Os03g0279950, Os03g0279950 protein, Oryza sativa

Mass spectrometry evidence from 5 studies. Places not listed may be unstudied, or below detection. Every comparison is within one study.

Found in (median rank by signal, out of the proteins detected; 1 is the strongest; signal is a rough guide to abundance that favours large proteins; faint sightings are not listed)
• leaf — #1800 of 6800 (4 studies, 600 to 3000)
• shoot — #2800 of 4300 (1 study)
• shoot (Oryza sativa with Rhizoctonia solani) — #2900 of 4300 (1 study)